CHLRE_04g214500v5 (Isocitrate dehydrogenase), Chlamydomonas reinhardtii

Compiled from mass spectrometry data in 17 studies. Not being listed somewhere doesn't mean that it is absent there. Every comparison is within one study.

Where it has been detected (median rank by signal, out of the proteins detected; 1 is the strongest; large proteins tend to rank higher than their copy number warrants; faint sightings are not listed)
* cultured cells; no. 230 of 2400 (14 studies, middle half 130 to 400)

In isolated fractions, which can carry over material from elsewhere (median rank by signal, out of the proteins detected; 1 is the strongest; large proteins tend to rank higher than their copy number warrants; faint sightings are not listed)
* cultured cells, mitochondria; no. 32 of 600 (1 study)
* cultured cells, thylakoids; no. 260 of 2200 (1 study)
* cultured cells, extracellular vesicles; no. 270 of 1400 (1 study)
* cultured cells, membranes; no. 370 of 1800 (1 study)